**Adh6 (Alcohol dehydrogenase 6), Rattus norvegicus**

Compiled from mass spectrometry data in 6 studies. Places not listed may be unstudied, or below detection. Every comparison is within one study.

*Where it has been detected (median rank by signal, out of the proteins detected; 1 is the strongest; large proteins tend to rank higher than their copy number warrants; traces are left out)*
* liver | rank 1600 of 3500 (4 studies, 830 to 2300)

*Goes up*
* liver microsomal fraction of adult male Wistar rats; morphine (10 mg/kg daily, 10 days) vs saline control: 5.4× (n=3)

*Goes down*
* liver of adult female Wistar rats; pregnancy (day 18 of gestation) vs non-pregnant: 2.1× (n=7)

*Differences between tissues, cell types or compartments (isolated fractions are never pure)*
* Rattus norvegicus; brain vs liver: quantified only in brain (n=3)